Title: Oryctolagus cuniculus 3-hydroxyisobutyrate dehydrogenase (HIBADH)

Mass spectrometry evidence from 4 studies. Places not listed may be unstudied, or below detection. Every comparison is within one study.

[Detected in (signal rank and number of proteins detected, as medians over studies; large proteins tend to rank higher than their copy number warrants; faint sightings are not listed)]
- heart left ventricle	rank 300 of 4300 (1 study)
- liver	rank 260 of 800 (3 studies, 250 to 380)
- liver (Oryctolagus cuniculus with Rabbit haemorrhagic disease virus)	rank 340 of 1200 (1 study)